Protein changes in castration-resistant LNCaP-AI versus hormone-naive LNCaP prostate orthografts in nude mice

LNCaP is an androgen-dependent human prostate cancer line; LNCaP-AI is a derivative adapted to grow without androgens, modelling castration-resistant prostate cancer. Both were grown as orthotopic tumours in the prostate of male nude mice, and human tumour proteins were compared. Androgen deprivation is expected to lower androgen receptor target genes, while resistant cells adapt their metabolism to survive.

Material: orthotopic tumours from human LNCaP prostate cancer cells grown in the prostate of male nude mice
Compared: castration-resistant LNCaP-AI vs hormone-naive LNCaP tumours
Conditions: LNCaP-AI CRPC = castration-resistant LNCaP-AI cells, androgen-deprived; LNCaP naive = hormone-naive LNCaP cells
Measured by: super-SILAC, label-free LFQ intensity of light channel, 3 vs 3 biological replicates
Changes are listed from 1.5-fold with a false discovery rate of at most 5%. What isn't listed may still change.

Of 2441 proteins tested, 54 were higher and 51 lower in “LNCaP-AI CRPC” than in “LNCaP naive”.

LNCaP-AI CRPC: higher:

| Gene | Protein | Fold | Replicates agreeing | q |
| --- | --- | --- | --- | --- |
| TOMM20 | Mitochondrial import receptor subunit TOM20 homolog | 16x | 2/2 | 0.004 |
| ARSA | Arylsulfatase A | 10x | 3/3 | 0.0008 |
| STBD1 | Starch-binding domain-containing protein 1 | 7.8x | 3/3 | 0.002 |
| PYGL | Glycogen phosphorylase, liver form | 7x | 3/3 | 0.008 |
| HMGN5 | High mobility group nucleosome-binding domain-containing protein 5 | 6.8x | 2/2 | 0.05 |
| LASP1 | LIM and SH3 domain protein 1 | 6.6x | 3/3 | 0.007 |
| NDUFB7 | NADH dehydrogenase [ubiquinone] 1 beta subcomplex subunit 7 | 6.6x | 3/3 | 0.003 |
| CRACR2B | EF-hand calcium-binding domain-containing protein 4A | 5.9x | 3/3 | 0.03 |
| EPHX1 | Epoxide hydrolase 1 | 5.6x | 3/3 | 0.002 |
| ATP1B1 | Sodium/potassium-transporting ATPase subunit beta-1 | 5.2x | 2/2 | 0.02 |
| CRYL1 | Lambda-crystallin homolog | 5.1x | 3/3 | 0.004 |
| NAALADL2 | Inactive N-acetylated-alpha-linked acidic dipeptidase-like protein 2 | 4.9x | 3/3 | 0.02 |
| NFU1 | NFU1 iron-sulfur cluster scaffold homolog, mitochondrial | 4.6x | 3/3 | 0.02 |
| PDLIM1 | PDZ and LIM domain protein 1 | 4.4x | 3/3 | 0.03 |
| CRIP2 | Cysteine-rich protein 2 | 4.3x | 3/3 | 0.05 |
| MANF | Mesencephalic astrocyte-derived neurotrophic factor | 4.1x | 3/3 | 0.006 |
| SLC25A22 | Mitochondrial glutamate carrier 1 | 4x | 3/3 | 0.04 |
| MACROD1 | ADP-ribose glycohydrolase MACROD1 | 4x | 2/2 | 0.04 |
| STK3 | Serine/threonine-protein kinase 3 | 3.6x | 3/3 | 0.03 |
| STEAP3 | Metalloreductase STEAP3 | 3.6x | 2/2 | 0.04 |
| PIN1 | Peptidyl-prolyl cis-trans isomerase NIMA-interacting 1 | 3.6x | 3/3 | 0.05 |
| ENPP4 | Bis(5'-adenosyl)-triphosphatase ENPP4 | 3.5x | 3/3 | 0.04 |
| SLFN5 | Schlafen family member 5 | 3.4x | 3/3 | 0.04 |
| NDUFB5 | NADH dehydrogenase [ubiquinone] 1 beta subcomplex subunit 5, mitochondrial | 3.3x | 3/3 | 0.04 |
| CUTA | Protein CutA | 3.3x | 2/2 | 0.03 |
| DSTN | Destrin | 3.2x | 3/3 | 0.02 |
| HIBCH | 3-hydroxyisobutyryl-CoA hydrolase, mitochondrial | 3.2x | 3/3 | 0.009 |
| DNPH1 | 5-hydroxymethyl-dUMP N-hydrolase | 3.2x | 3/3 | 0.02 |
| ACSL1 | Long-chain-fatty-acid--CoA ligase 1 | 3x | 3/3 | 0.009 |
| ERO1A | ERO1-like protein alpha | 2.9x | 3/3 | 0.01 |
| PDIA6 | Protein disulfide-isomerase A6 | 2.9x | 3/3 | 0.02 |
| APOO | MICOS complex subunit MIC26 | 2.9x | 3/3 | 0.04 |
| NCEH1 | Neutral cholesterol ester hydrolase 1 | 2.9x | 3/3 | 0.05 |
| DHRS7B | Dehydrogenase/reductase SDR family member 7B | 2.9x | 3/3 | 0.02 |
| XPO4 | Exportin-4 | 2.8x | 3/3 | 0.02 |
| FLOT1 | Flotillin-1 | 2.8x | 3/3 | 0.02 |
| TATDN1 | Deoxyribonuclease TATDN1 | 2.7x | 3/3 | 0.04 |
| HSP90B1 | Endoplasmin | 2.6x | 3/3 | 0.02 |
| ABHD11 | sn-1-specific diacylglycerol lipase ABHD11 | 2.6x | 3/3 | 0.01 |
| NDRG3 | Protein NDRG3 | 2.5x | 3/3 | 0.04 |
| RNH1 | Ribonuclease inhibitor | 2.4x | 3/3 | 0.02 |
| MTHFD1L | Monofunctional C1-tetrahydrofolate synthase, mitochondrial | 2.4x | 3/3 | 0.05 |
| SQOR | Sulfide:quinone oxidoreductase, mitochondrial | 2.4x | 3/3 | 0.04 |
| ALDH2 | Aldehyde dehydrogenase, mitochondrial | 2.4x | 3/3 | 0.03 |
| HADHA | Trifunctional enzyme subunit alpha, mitochondrial | 2.3x | 3/3 | 0.02 |
| PAK4 | Serine/threonine-protein kinase PAK 4 | 2.3x | 3/3 | 0.04 |
| CALR | Calreticulin | 2.2x | 3/3 | 0.02 |
| HADHB | Trifunctional enzyme subunit beta, mitochondrial | 2.2x | 3/3 | 0.01 |
| NIPSNAP1 | Protein NipSnap homolog 1 | 2.2x | 3/3 | 0.04 |
| HNRNPUL2 | Heterogeneous nuclear ribonucleoprotein U-like protein 2 | 2.1x | 3/3 | 0.03 |
| GARS1 | Glycine--tRNA ligase | 2x | 3/3 | 0.04 |
| PDIA4 | Protein disulfide-isomerase A4 | 2x | 3/3 | 0.03 |
| SIL1 | Nucleotide exchange factor SIL1 | 2x | 3/3 | 0.05 |
| SCARB2 | Lysosome membrane protein 2 | 1.8x | 3/3 | 0.04 |

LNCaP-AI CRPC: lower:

| Gene | Description | Fold | Replicates agreeing | q |
| --- | --- | --- | --- | --- |
| MAGEA10 | Melanoma-associated antigen 10 | 94x | 3/3 | 2e-05 |
| PSMD5 | 26S proteasome non-ATPase regulatory subunit 5 | 17x | 2/2 | 0.002 |
| CRAT | Carnitine O-acetyltransferase | 15x | 3/3 | 0.0003 |
| AGR2 | Anterior gradient protein 2 homolog | 11x | 3/3 | 0.0009 |
| ACSL3 | Fatty acid CoA ligase Acsl3 | 7.7x | 3/3 | 0.004 |
| ABAT | 4-aminobutyrate aminotransferase, mitochondrial | 7.6x | 3/3 | 0.04 |
| ISG15 | Ubiquitin-like protein ISG15 | 5.8x | 3/3 | 0.0006 |
| KLK3 | Prostate-specific antigen | 5.7x | 2/2 | 0.01 |
| TCEA3 | Transcription elongation factor A protein 3 | 5.6x | 2/2 | 0.04 |
| RIC8A | Chaperone Ric-8A | 5.2x | 3/3 | 0.05 |
| LCP1 | Plastin-2 | 5x | 3/3 | 0.004 |
| NIBAN1 | Protein Niban 1 | 4.9x | 3/3 | 0.006 |
| MLPH | Melanophilin | 4.6x | 3/3 | 0.02 |
| ABCC1 | Multidrug resistance-associated protein 1 | 4.5x | 3/3 | 0.02 |
| TBC1D4 | TBC1 domain family member 4 | 4.4x | 3/3 | 0.008 |
| UAP1 | UDP-N-acetylhexosamine pyrophosphorylase | 4.2x | 3/3 | 0.004 |
| BPNT1 | 3'(2'),5'-bisphosphate nucleotidase 1 | 4.2x | 3/3 | 0.006 |
| TMPRSS2 | Transmembrane protease serine 2 | 4.1x | 3/3 | 0.04 |
| OSBPL8 | Oxysterol-binding protein-related protein 8 | 4x | 2/2 | 0.02 |
| IGF2R | Cation-independent mannose-6-phosphate receptor | 4x | 3/3 | 0.009 |
| B2M | Beta-2-microglobulin | 4x | 3/3 | 0.004 |
| IQGAP2 | Ras GTPase-activating-like protein IQGAP2 | 3.9x | 3/3 | 0.004 |
| MTNAP1 | Mitochondrial nucleoid-associated protein 1 | 3.9x | 3/3 | 0.02 |
| CCDC186 | Coiled-coil domain-containing protein 186 | 3.6x | 2/2 | 0.03 |
| ADPGK | ADP-dependent glucokinase | 3.4x | 3/3 | 0.004 |
| GYS1 | Glycogen [starch] synthase, muscle | 3.4x | 2/2 | 0.04 |
| GEMIN5 | Gem-associated protein 5 | 3.3x | 3/3 | 0.02 |
| HMGCS2 | Hydroxymethylglutaryl-CoA synthase, mitochondrial | 3.2x | 2/2 | 0.04 |
| BDH1 | D-beta-hydroxybutyrate dehydrogenase, mitochondrial | 3x | 3/3 | 0.02 |
| PTPRJ | Receptor-type tyrosine-protein phosphatase eta | 3x | 3/3 | 0.04 |
| CLTC | Clathrin heavy chain 1 | 2.9x | 3/3 | 0.02 |
| VPS4B | Vacuolar protein sorting-associated protein 4B | 2.9x | 3/3 | 0.02 |
| GLMN | Glomulin | 2.9x | 3/3 | 0.04 |
| ALDH1A1 | Aldehyde dehydrogenase 1A1 | 2.8x | 3/3 | 0.05 |
| RNPEP | Aminopeptidase B | 2.7x | 3/3 | 0.009 |
| GSTT1 | Glutathione S-transferase theta-1 | 2.7x | 3/3 | 0.02 |
| CTPS2 | CTP synthase 2 | 2.7x | 3/3 | 0.02 |
| CLGN | Calmegin | 2.6x | 3/3 | 0.01 |
| FKBP5 | Peptidyl-prolyl cis-trans isomerase FKBP5 | 2.6x | 3/3 | 0.02 |
| COG5 | Conserved oligomeric Golgi complex subunit 5 | 2.6x | 3/3 | 0.05 |
| NUBP1 | Cytosolic Fe-S cluster assembly factor NUBP1 | 2.6x | 3/3 | 0.03 |
| ABCB6 | ATP-binding cassette sub-family B member 6 | 2.5x | 3/3 | 0.04 |
| CNDP2 | Cytosolic non-specific dipeptidase | 2.4x | 3/3 | 0.02 |
| H1-2 | Histone H1.2 | 2.4x | 3/3 | 0.03 |
| ATP1B3 | Sodium/potassium-transporting ATPase subunit beta-3 | 2.3x | 3/3 | 0.02 |
| PTPN6 | Tyrosine-protein phosphatase non-receptor type 6 | 2.3x | 3/3 | 0.04 |
| OXCT1 | Succinyl-CoA:3-ketoacid coenzyme A transferase 1, mitochondrial | 2.3x | 3/3 | 0.03 |
| COL6A1 | Collagen alpha-1(VI) chain | 2.3x | 3/3 | 0.04 |
| SLC27A2 | Long-chain fatty acid transport protein 2 | 2.3x | 3/3 | 0.03 |
| SNX1 | Sorting nexin-1 | 2.1x | 3/3 | 0.04 |
| TTLL12 | Tubulin--tyrosine ligase-like protein 12 | 1.8x | 3/3 | 0.04 |

Classic androgen receptor targets, prostate-specific antigen (KLK3) and TMPRSS2, are lower in the resistant tumours, in line with reduced androgen signalling. SLFN5, CRIP2 and the NAAG-hydrolysing enzyme-like protein NAALADL2 are higher, whereas AGR2, ACSL3, UAP1 and IQGAP2 are lower. LNCaP-AI is a separately derived line, so some differences may reflect its long-term selection rather than androgen status alone.